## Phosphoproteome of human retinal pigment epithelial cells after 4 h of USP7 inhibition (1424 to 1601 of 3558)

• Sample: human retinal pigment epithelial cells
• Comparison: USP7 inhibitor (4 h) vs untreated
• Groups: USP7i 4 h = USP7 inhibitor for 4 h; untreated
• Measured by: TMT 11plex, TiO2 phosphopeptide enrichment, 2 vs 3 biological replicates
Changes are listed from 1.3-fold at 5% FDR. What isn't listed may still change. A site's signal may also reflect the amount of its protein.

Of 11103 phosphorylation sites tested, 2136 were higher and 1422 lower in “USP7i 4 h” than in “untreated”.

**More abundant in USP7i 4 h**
• ATXN2L S339 – Ataxin-2-like protein [Q8WWM7] [2×, 2/2 agree]
• REPS1 Y275 – RalBP1-associated Eps domain-containing protein 1 [Q96D71] [2×, 2/2 agree]
• PDAP1 S178 – 28 kDa heat- and acid-stable phosphoprotein [Q13442] [2×, 2/2 agree]
• MAP7D1 S410 – MAP7 domain-containing protein 1 [Q3KQU3] [2×, 2/2 agree]
• PDAP1 S176 – 28 kDa heat- and acid-stable phosphoprotein [Q13442] [2×, 2/2 agree]
• TPR S2155 – Nucleoprotein TPR [P12270] [2×, 2/2 agree]
• MARCKS T150 – Myristoylated alanine-rich C-kinase substrate [P29966] [2×, 2/2 agree]
• NAP1L1 S10 – Nucleosome assembly protein 1-like 1 [P55209] [2×, 2/2 agree]
• RGPD5/RGPD8/RANBP2/… S918 – RANBP2-like and GRIP domain-containing protein 5/6 [Q99666] [2×, 2/2 agree]
• ETV6 S271 – Transcription factor ETV6 [P41212] [2×, 2/2 agree]
• NEDD1 S493 – Protein NEDD1 [Q8NHV4] [2×, 2/2 agree]
• NAV1 S322 – Neuron navigator 1 [Q8NEY1] [2×, 2/2 agree]
• CD2AP S458 – CD2-associated protein [Q9Y5K6] [2×, 2/2 agree]
• FLNC S2236 – Filamin-C [Q14315] [2×, 2/2 agree]
• CCDC88A S1417 – Girdin [Q3V6T2] [2×, 2/2 agree]
• RPP38 T255 – Ribonuclease P protein subunit p38 [P78345] [2×, 2/2 agree]
• PXN S126 – Paxillin [P49023] [2×, 2/2 agree]
• MYLK S911 – Myosin light chain kinase, smooth muscle [Q15746] [2×, 2/2 agree]
• RANBP2 T1146 – E3 SUMO-protein ligase RanBP2 [P49792] [2×, 2/2 agree]
• TNKS1BP1 S178 – 182 kDa tankyrase-1-binding protein [Q9C0C2] [2×, 2/2 agree]
• MOB1B/MOB1A T35 – MOB kinase activator 1B [Q7L9L4] [2×, 2/2 agree]
• SERF2 S19 – Small EDRK-rich factor 2 [P84101] [2×, 2/2 agree]
• CENPF T3060 – Centromere protein F [P49454] [2×, 2/2 agree]
• QARS1 S70 – Glutamine--tRNA ligase [P47897] [2×, 2/2 agree]
• SYNE2 S2781 – Nesprin-2 [Q8WXH0] [2×, 2/2 agree]
• CEP250 S1295 – Centrosome-associated protein CEP250 [Q9BV73] [2×, 2/2 agree]
• FLNC T2238 – Filamin-C [Q14315] [2×, 2/2 agree]
• DBNL T270 – Drebrin-like protein [Q9UJU6] [2×, 2/2 agree]
• RABEPK S137 – Rab9 effector protein with kelch motifs [Q7Z6M1] [2×, 2/2 agree]
• CWC15 T47 – Spliceosome-associated protein CWC15 homolog [Q9P013] [2×, 2/2 agree]
• CSNK1D T329 – Casein kinase I isoform delta [P48730] [2×, 2/2 agree]
• LUZP1 S573 – Leucine zipper protein 1 [Q86V48] [2×, 2/2 agree]
• AHNAK2 S1710 – Protein AHNAK2 [Q8IVF2] [2×, 2/2 agree]
• WDR20 S465 – WD repeat-containing protein 20 [Q8TBZ3] [1.9×, 2/2 agree]
• SSR1 S247 – Translocon-associated protein subunit alpha [P43307] [1.9×, 2/2 agree]
• INCENP S148 – Inner centromere protein [Q9NQS7] [1.9×, 2/2 agree]
• CNN3 S259 – Calponin-3 [Q15417] [1.9×, 2/2 agree]
• USP36 S18 – Ubiquitin carboxyl-terminal hydrolase 36 [Q9P275] [1.9×, 2/2 agree]
• NBN S347 – Nibrin [O60934] [1.9×, 2/2 agree]
• SNX2/SNX1 S365 – Sorting nexin-2 [O60749] [1.9×, 2/2 agree]
• CEP170 T644 – Centrosomal protein of 170 kDa [Q5SW79] [1.9×, 2/2 agree]
• MAP7D1 S460 – MAP7 domain-containing protein 1 [Q3KQU3] [1.9×, 2/2 agree]
• RFC1 S190 – Replication factor C subunit 1 [P35251] [1.9×, 2/2 agree]
• TRRAP S2083 – Transformation/transcription domain-associated protein [Q9Y4A5] [1.9×, 2/2 agree]
• CCAR2 S922 – Cell cycle and apoptosis regulator protein 2 [Q8N163] [1.9×, 2/2 agree]
• RPL13 S77 – Large ribosomal subunit protein eL13 [P26373] [1.9×, 2/2 agree]
• CBX6 S301 – Chromobox protein homolog 6 [O95503] [1.9×, 2/2 agree]
• PPP1R18 S175 – Phostensin [Q6NYC8] [1.9×, 2/2 agree]
• TRIR S114 – Telomerase RNA component interacting RNase [Q9BQ61] [1.9×, 2/2 agree]
• FEN1 S351 – Flap endonuclease 1 [P39748] [1.9×, 2/2 agree]
• MATR3 S9 – Matrin-3 [P43243] [1.9×, 2/2 agree]
• TPX2 S738 – Targeting protein for Xklp2 [Q9ULW0] [1.9×, 2/2 agree]
• RBM14 S623 – RNA-binding protein 14 [Q96PK6] [1.9×, 2/2 agree]
• AHNAK S216 – Neuroblast differentiation-associated protein AHNAK [Q09666] [1.9×, 2/2 agree]
• AHNAK S5749 – Neuroblast differentiation-associated protein AHNAK [Q09666] [1.9×, 2/2 agree]
• LRCH3 S415 – DISP complex protein LRCH3 [Q96II8] [1.9×, 2/2 agree]
• SZRD1 S107 – SUZ RNA-binding domain-containing [Q7Z422] [1.9×, 2/2 agree]
• NCOR2 T1891 – Nuclear receptor corepressor 2 [Q9Y618] [1.9×, 2/2 agree]
• RPS14 S139 – Small ribosomal subunit protein uS11 [P62263] [1.9×, 2/2 agree]
• PRRC2C S2105 – Protein PRRC2C [Q9Y520] [1.9×, 2/2 agree]
• NR3C1 S134 – Glucocorticoid receptor [P04150] [1.9×, 2/2 agree]
• DGKH S685 – Diacylglycerol kinase eta [Q86XP1] [1.9×, 2/2 agree]
• BCAR3 S383 – Breast cancer anti-estrogen resistance protein 3 [O75815] [1.9×, 2/2 agree]
• MARCKS S163 – Myristoylated alanine-rich C-kinase substrate [P29966] [1.9×, 2/2 agree]
• HMGN1/HMGN4/HMGN2/… S25 – Non-histone chromosomal protein HMG-14 [P05114] [1.9×, 2/2 agree]
• DBNL S283 – Drebrin-like protein [Q9UJU6] [1.9×, 2/2 agree]
• NCBP3 S446 – Nuclear cap-binding protein subunit 3 [Q53F19] [1.9×, 2/2 agree]
• BCAP31 S216 – B-cell receptor-associated protein 31 [P51572] [1.9×, 2/2 agree]
• TANK S117 – TRAF family member-associated NF-kappa-B activator [Q92844] [1.9×, 2/2 agree]
• KIFAP3 S60 – Kinesin-associated protein 3 [Q92845] [1.9×, 2/2 agree]
• KIF22 S562 – Kinesin-like protein KIF22 [Q14807] [1.9×, 2/2 agree]
• TK1 S231 – Thymidine kinase, cytosolic [P04183] [1.9×, 2/2 agree]
• XPR1 T690 – Solute carrier family 53 member 1 [Q9UBH6] [1.9×, 2/2 agree]
• DDX5 S480 – Probable ATP-dependent RNA helicase DDX5 [P17844] [1.9×, 2/2 agree]
• KIFAP3 S102 – Kinesin-associated protein 3 [Q92845] [1.9×, 2/2 agree]
• DCP1A S525 – mRNA-decapping enzyme 1A [Q9NPI6] [1.9×, 2/2 agree]
• CEP170/PLIN5 S1160 – Centrosomal protein of 170 kDa [Q5SW79] [1.9×, 2/2 agree]
• RBPMS S117 – RNA-binding protein with multiple splicing [Q93062] [1.9×, 2/2 agree]
• STX6 S152 – Syntaxin-6 [O43752] [1.9×, 2/2 agree]
• STK10 S13 – Serine/threonine-protein kinase 10 [O94804] [1.9×, 2/2 agree]
• ATP13A3 S176 – Polyamine-transporting ATPase 13A3 [Q9H7F0] [1.9×, 2/2 agree]
• MRTFA S385 – Myocardin-related transcription factor A [Q969V6] [1.9×, 2/2 agree]
• MTCL1 S1808 – Microtubule cross-linking factor 1 [Q9Y4B5] [1.9×, 2/2 agree]
• AHNAK S4425 – Neuroblast differentiation-associated protein AHNAK [Q09666] [1.9×, 2/2 agree]
• EEF2 S279 – Elongation factor 2 [P13639] [1.9×, 2/2 agree]
• PDAP1 T18 – 28 kDa heat- and acid-stable phosphoprotein [Q13442] [1.9×, 2/2 agree]
• KIF20A S528 – Kinesin-like protein KIF20A [O95235] [1.9×, 2/2 agree]
• PPP1R13L S292 – RelA-associated inhibitor [Q8WUF5] [1.9×, 2/2 agree]
• CLTA S105 – Clathrin light chain A [P09496] [1.9×, 2/2 agree]

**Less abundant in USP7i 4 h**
• OIP5 S225 – Protein Mis18-beta [O43482] [1.5×, 2/2 agree]
• NASP S726 – Nuclear autoantigenic sperm protein [P49321] [1.5×, 2/2 agree]
• H1-2 T146 – Histone H1.2 [P16403] [1.5×, 2/2 agree]
• CARHSP1 S41 – Calcium-regulated heat-stable protein 1 [Q9Y2V2] [1.5×, 2/2 agree]
• CIC S1340 – Protein capicua homolog [Q96RK0] [1.5×, 2/2 agree]
• PML S36 – Protein PML [P29590] [1.5×, 2/2 agree]
• FNDC3B S208 – Fibronectin type III domain-containing protein 3B [Q53EP0] [1.5×, 2/2 agree]
• AP3D1 S636 – AP-3 complex subunit delta-1 [O14617] [1.5×, 2/2 agree]
• KIF21A S1239 – Kinesin-like protein KIF21A [Q7Z4S6] [1.5×, 2/2 agree]
• SF3B2 S307 – Splicing factor 3B subunit 2 [Q13435] [1.5×, 2/2 agree]
• DNTTIP1 S161 – Deoxynucleotidyltransferase terminal-interacting protein 1 [Q9H147] [1.5×, 2/2 agree]
• MAP1B S1965 – Microtubule-associated protein 1B [P46821] [1.5×, 2/2 agree]
• KIF1B S1454 – Kinesin-like protein KIF1B [O60333] [1.5×, 2/2 agree]
• RAI14 S281 – Ankycorbin [Q9P0K7] [1.5×, 2/2 agree]
• FOXK1 S441 – Forkhead box protein K1 [P85037] [1.5×, 2/2 agree]
• DTL S490 – Denticleless protein homolog [Q9NZJ0] [1.5×, 2/2 agree]
• SRPK2 S497 – SRSF protein kinase 2 [P78362] [1.5×, 2/2 agree]
• CIC T1344 – Protein capicua homolog [Q96RK0] [1.5×, 2/2 agree]
• ARHGAP5 S590 – Rho GTPase-activating protein 5 [Q13017] [1.5×, 2/2 agree]
• PDS5B S1319 – Sister chromatid cohesion protein PDS5 homolog B [Q9NTI5] [1.5×, 2/2 agree]
• PI4KB S428 – Phosphatidylinositol 4-kinase beta [Q9UBF8] [1.5×, 2/2 agree]
• CDC42BPB S481 – Serine/threonine-protein kinase MRCK beta [Q9Y5S2] [1.5×, 2/2 agree]
• WASHC2A/WASHC2C S704 – WASH complex subunit 2A [Q641Q2] [1.5×, 2/2 agree]
• WDR43 S431 – WD repeat-containing protein 43 [Q15061] [1.5×, 2/2 agree]
• PHF2 S882 – Lysine-specific demethylase PHF2 [O75151] [1.5×, 2/2 agree]
• SRRM2 S1581 – Serine/arginine repetitive matrix protein 2 [Q9UQ35] [1.5×, 2/2 agree]
• SUPT6H S1535 – Transcription elongation factor SPT6 [Q7KZ85] [1.5×, 2/2 agree]
• MYBBP1A S1241 – Myb-binding protein 1A [Q9BQG0] [1.5×, 2/2 agree]
• MAP4K5 S433 – Mitogen-activated protein kinase kinase kinase kinase 5 [Q9Y4K4] [1.5×, 2/2 agree]
• RUNX1 T14 – Runt-related transcription factor 1 [Q01196] [1.5×, 2/2 agree]
• NSRP1 T275 – Nuclear speckle splicing regulatory protein 1 [Q9H0G5] [1.5×, 2/2 agree]
• CANX S583 – Calnexin [P27824] [1.5×, 2/2 agree]
• LARP7 S258 – La-related protein 7 [Q4G0J3] [1.5×, 2/2 agree]
• WDFY3 S2278 – WD repeat and FYVE domain-containing protein 3 [Q8IZQ1] [1.5×, 2/2 agree]
• RBMX/RBMXL1 S316 – RNA-binding motif protein, X chromosome [P38159] [1.5×, 2/2 agree]
• TRPS1 S1066 – Zinc finger transcription factor Trps1 [Q9UHF7] [1.5×, 2/2 agree]
• RPS6 S240 – Small ribosomal subunit protein eS6 [P62753] [1.5×, 2/2 agree]
• ADAT1 S191 – tRNA-specific adenosine deaminase 1 [Q9BUB4] [1.5×, 2/2 agree]
• DENND2A S504 – DENN domain-containing protein 2A [Q9ULE3] [1.5×, 2/2 agree]
• CDK12 S423 – Cyclin-dependent kinase 12 [Q9NYV4] [1.5×, 2/2 agree]
• C2CD5 S661 – C2 domain-containing protein 5 [Q86YS7] [1.5×, 2/2 agree]
• ZHX1 S47 and/or S48 – Zinc fingers and homeoboxes protein 1 [Q9UKY1] [1.5×, 2/2 agree]
• XRCC6 S27 – X-ray repair cross-complementing protein 6 [P12956] [1.5×, 2/2 agree]
• HIRIP3 T84 and/or S87 – HIRA-interacting protein 3 [Q9BW71] [1.5×, 2/2 agree]
• MLLT1 S267 – Protein ENL [Q03111] [1.5×, 2/2 agree]
• TMEM245 S332 – Transmembrane protein 245 [Q9H330] [1.5×, 2/2 agree]
• FOSL1 S265 – Fos-related antigen 1 [P15407] [1.5×, 2/2 agree]
• PPHLN1 S133 – Periphilin-1 [Q8NEY8] [1.5×, 2/2 agree]
• SVIL S961 – Supervillin [O95425] [1.5×, 2/2 agree]
• WWC2 S1022 – Protein WWC2 [Q6AWC2] [1.5×, 2/2 agree]
• NSFL1C S140 – NSFL1 cofactor p47 [Q9UNZ2] [1.5×, 2/2 agree]
• PLEKHA3 S211 – Pleckstrin homology domain-containing family A member 3 [Q9HB20] [1.5×, 2/2 agree]
• GTF3C4 S611 – General transcription factor 3C polypeptide 4 [Q9UKN8] [1.5×, 2/2 agree]
• CCNY S326 – Cyclin-Y [Q8ND76] [1.5×, 2/2 agree]
• TAF15 S180 – TATA-binding protein-associated factor 2N [Q92804] [1.5×, 2/2 agree]
• STK39 T354 – STE20/SPS1-related proline-alanine-rich protein kinase [Q9UEW8] [1.5×, 2/2 agree]
• IRS2 T520 – Insulin receptor substrate 2 [Q9Y4H2] [1.5×, 2/2 agree]
• HERC1 S4857 – Probable E3 ubiquitin-protein ligase HERC1 [Q15751] [1.5×, 2/2 agree]
• CIC S1345 – Protein capicua homolog [Q96RK0] [1.5×, 2/2 agree]
• BAG3 S381 – BAG family molecular chaperone regulator 3 [O95817] [1.5×, 2/2 agree]
• C2CD5 S662 – C2 domain-containing protein 5 [Q86YS7] [1.5×, 2/2 agree]
• AKT1S1 S203 – Proline-rich AKT1 substrate 1 [Q96B36] [1.5×, 2/2 agree]
• MPZL1 S219 – Myelin protein zero-like protein 1 [O95297] [1.5×, 2/2 agree]
• BIRC6 S3591 – Dual E2 ubiquitin-conjugating enzyme/E3 ubiquitin-protein ligase BIRC6 [Q9NR09] [1.5×, 2/2 agree]
• NUCKS1 S234 – Nuclear ubiquitous casein and cyclin-dependent kinase substrate 1 [Q9H1E3] [1.5×, 2/2 agree]
• RBM12 S422 and/or S424 – RNA-binding protein 12 [Q9NTZ6] [1.5×, 2/2 agree]
• WIZ S1134 – Protein Wiz [O95785] [1.5×, 2/2 agree]
• DEK S210 – Protein DEK [P35659] [1.5×, 2/2 agree]
• OBI1 S210 – ORC ubiquitin ligase 1 [Q5W0B1] [1.5×, 2/2 agree]
• TFAP4 S124 – Transcription factor AP-4 [Q01664] [1.5×, 2/2 agree]
• RETREG3 S436 – Reticulophagy regulator 3 [Q86VR2] [1.5×, 2/2 agree]
• DYNC1LI2 S194 – Cytoplasmic dynein 1 light intermediate chain 2 [O43237] [1.5×, 2/2 agree]
• JARID2 S331 – Protein Jumonji [Q92833] [1.5×, 2/2 agree]
• HUWE1 S1395 – E3 ubiquitin-protein ligase HUWE1 [Q7Z6Z7] [1.5×, 2/2 agree]
• PHLDB2 S513 – Pleckstrin homology-like domain family B member 2 [Q86SQ0] [1.5×, 2/2 agree]
• ITPRID2 S665 – Protein ITPRID2 [P28290] [1.5×, 2/2 agree]
• HDGF S165 – Hepatoma-derived growth factor [P51858] [1.5×, 2/2 agree]
• CKAP5 T569 – Cytoskeleton-associated protein 5 [Q14008] [1.5×, 2/2 agree]
• STT3B S29 – Dolichyl-diphosphooligosaccharide--protein glycosyltransferase subunit STT3B [Q8TCJ2] [1.5×, 2/2 agree]
• HMGA2 S105 – High mobility group protein HMGI-C [P52926] [1.5×, 2/2 agree]
• PIK3C2A S60 – Phosphatidylinositol 4-phosphate 3-kinase C2 domain-containing subunit alpha [O00443] [1.5×, 2/2 agree]
• SRRM2 S1616 – Serine/arginine repetitive matrix protein 2 [Q9UQ35] [1.5×, 2/2 agree]
• TCOF1 S1376 – Treacle protein [Q13428] [1.5×, 2/2 agree]
• THRAP3 S248 – Thyroid hormone receptor-associated protein 3 [Q9Y2W1] [1.5×, 2/2 agree]
• NUMB S438 – Protein numb homolog [P49757] [1.5×, 2/2 agree]
• ATN1 S34 – Atrophin-1 [P54259] [1.5×, 2/2 agree]
• HUWE1 S1084 – E3 ubiquitin-protein ligase HUWE1 [Q7Z6Z7] [1.5×, 2/2 agree]
• SSR1 S254 – Translocon-associated protein subunit alpha [P43307] [1.5×, 2/2 agree]
• AEBP2 S371 – Zinc finger protein AEBP2 [Q6ZN18] [1.5×, 2/2 agree]